== ILL7 (IAA-amino acid hydrolase ILR1-like 7), Oryza sativa [Q8H3C9] ==

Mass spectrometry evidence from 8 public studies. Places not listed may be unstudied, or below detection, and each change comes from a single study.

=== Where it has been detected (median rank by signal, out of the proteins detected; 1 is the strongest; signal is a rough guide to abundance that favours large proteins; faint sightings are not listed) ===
  leaf (Oryza sativa with Magnaporthe oryzae) [#510 of 2300 (1 study)]
  leaf [#1200 of 6200 (5 studies, 680 to 3900)]
  anther [#980 of 1700 (1 study)]
  seed [#1900 of 6000 (1 study)]
  shoot (Oryza sativa with Rhizoctonia solani) [#2100 of 4300 (1 study)]
  shoot [#2100 of 4300 (1 study)]
  seedling [#2300 of 4200 (1 study)]

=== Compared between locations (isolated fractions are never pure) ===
  Oryza sativa | seed vs leaf | 1.7× lower (n=3)